# Bhlhe40 Class E basic helix-loop-helix protein 40 in Mus musculus

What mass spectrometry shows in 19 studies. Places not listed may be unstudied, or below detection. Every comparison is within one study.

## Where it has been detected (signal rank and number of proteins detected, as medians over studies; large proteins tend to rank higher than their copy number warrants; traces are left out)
* fetal liver HSPCs  no. 1800 of 3800 (1 study)
* MH22a cells  no. 3600 of 6300 (1 study)
* cytotoxic T cells  no. 4100 of 6600 (1 study)
* CD8+ T cells  no. 4600 of 7900 (1 study)
* Th17 cells  no. 4000 of 6000 (1 study)
* Th2 cells  no. 4400 of 7200 (1 study)
* hepatoma cells  no. 5000 of 8600 (1 study)
* T cells  no. 4700 of 7400 (1 study)

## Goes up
* anti-IgM + anti-CD40 (40 h) vs naive, in B cells purified from lymph nodes of adult C57BL/6 mice: quantified only in IgM + CD40 (n=3)
* anti-IgM + anti-CD40 + IL-4 (40 h) vs naive, in B cells purified from lymph nodes of adult C57BL/6 mice: quantified only in IgM + CD40 + IL-4 (n=3)
* IgE, IL-4 and IL-33 vs untreated, in cultured primary mouse mast cells: 1.6x (n=4)
* CpG vs mock, in MutuDC dendritic cell line from mouse: quantified only in CpG (n=3)
* bafilomycin A1 vs mock, in MutuDC dendritic cell line from mouse: quantified only in BafA1 (n=3)

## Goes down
* cycloheximide vs none, during 4.5 h anti-CD3 restimulation, wild type, in in vitro activated cytotoxic T lymphocytes from mouse, maintained in IL-2: 2.2x (n=4)
* cycloheximide vs none, during 4.5 h anti-CD3 restimulation, Usp30 knockout, in in vitro activated cytotoxic T lymphocytes from mouse, maintained in IL-2: 2.5x (n=4)
* actinomycin D vs DMSO in anti-CD3-stimulated cells (4 h), in in vitro-differentiated OT-I effector cytotoxic T lymphocytes from mouse splenocytes: 2.9x (n=4)
* ethanol vs untreated, in wild-type cells, in mouse kidney medullary (KM) cells: quantified only in WT untreated (n=3)
* IgE and IL-33 vs untreated, in cultured primary mouse mast cells: 1.6x (n=4)
* Ndufs4 knockout vs non-targeting control, in allograft tumors of mouse melanoma cells grown in C57BL/6 mice: 1.4x (n=4)
* IRE1 knockout vs wild type, in murine T cells: 1.6x (n=3)

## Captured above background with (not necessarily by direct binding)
* HA-IKZF1 wild-type pull-down vs control cells pull-down, in anti-HA pull-downs from mouse B3 pre-B cells: quantified only in IKZF1 wild type (n=3)
* PROX1 pull-down vs control IgG, in anti-PROX1 and control IgG chromatin pull-downs from crosslinked nuclear extracts of liver of adult C57BL/6N mice: quantified only in PROX1 (n=4)

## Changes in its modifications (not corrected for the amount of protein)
* S383 phosphorylation (O35185): BCNU and auranofin (2 h) vs untreated, both stimulated with insulin, in 3T3-L1 adipocytes differentiated in culture from fibroblasts: 1.5x lower (n=4)
* S383 phosphorylation (O35185): chronic insulin vs untreated, both insulin-stimulated, in mouse 3T3-L1 adipocytes differentiated in culture: 1.8x higher (n=4)
* S383 phosphorylation (O35185): dexamethasone vs untreated, both insulin-stimulated, in mouse 3T3-L1 adipocytes differentiated in culture: 2.3x lower (n=4)
* S383 phosphorylation (O35185): dexamethasone vs untreated, both unstimulated, in mouse 3T3-L1 adipocytes differentiated in culture: 2.2x lower (n=4)